Macaca mulatta UV excision repair protein RAD23 (RAD23B)

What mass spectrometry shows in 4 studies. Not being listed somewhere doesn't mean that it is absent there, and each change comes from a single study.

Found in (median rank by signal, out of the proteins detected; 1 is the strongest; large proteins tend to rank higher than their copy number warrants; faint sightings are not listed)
pituitary gland [rank 490 of 7200 (1 study)]
fallopian tube [rank 470 of 6400 (1 study)]
spleen [rank 510 of 6400 (1 study)]
thymus [rank 550 of 6800 (1 study)]
uterus [rank 480 of 4800 (1 study)]
aortic arch [rank 520 of 4800 (1 study)]
cecum [rank 610 of 6500 (1 study)]
adrenal gland [rank 650 of 7100 (1 study)]
hypothalamus [rank 660 of 6100 (1 study)]
ileocecum [rank 650 of 5300 (1 study)]
frontal pole [rank 720 of 6000 (1 study)]
stomach [rank 770 of 6600 (1 study)]
lung [rank 760 of 6200 (1 study)]
superior temporal gyrus [rank 750 of 6000 (1 study)]
duodenum [rank 780 of 5900 (1 study)]
supramarginal gyrus [rank 810 of 6200 (1 study)]
seminal plasma [rank 440 of 1600 (1 study)]
hippocampus [rank 870 of 5800 (1 study)]
kidney [rank 940 of 5900 (1 study)]
liver [rank 860 of 4900 (1 study)]
thyroid gland [rank 900 of 5000 (1 study)]
carotid artery [rank 940 of 4500 (1 study)]
skin of back [rank 1100 of 5300 (1 study)]
heart [rank 860 of 3300 (1 study)]
pancreas [rank 1200 of 5300 (1 study)]
primary visual cortex [rank 690 of 1200 (1 study)]
entorhinal cortex [rank 720 of 1300 (1 study)]
dorsolateral prefrontal cortex [rank 700 of 1100 (1 study)]

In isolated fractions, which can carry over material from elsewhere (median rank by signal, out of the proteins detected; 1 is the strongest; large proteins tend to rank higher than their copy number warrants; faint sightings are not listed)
prefrontal cortex, heat-stable fraction [rank 110 of 1200 (1 study)]